## Toxoplasma gondii poly(ADP-ribose) glycohydrolase (TGGT1_280380)

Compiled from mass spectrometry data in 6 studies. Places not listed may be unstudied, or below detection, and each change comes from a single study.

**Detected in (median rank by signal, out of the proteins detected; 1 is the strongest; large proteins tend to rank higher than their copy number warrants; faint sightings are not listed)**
* tachyzoites: rank 370 of 4400 (3 studies, 350 to 460)
* cultured cells: rank 350 of 2600 (1 study)

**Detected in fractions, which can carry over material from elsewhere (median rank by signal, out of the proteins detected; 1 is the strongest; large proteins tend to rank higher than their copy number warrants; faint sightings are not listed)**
* tachyzoites, vesicle-depleted supernatant: rank 20 of 510 (1 study)
* tachyzoites, secreted proteins: rank 22 of 610 (1 study)

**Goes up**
* Toxoplasma gondii infection vs uninfected, in cultured human cells: quantified only in infected (n=6)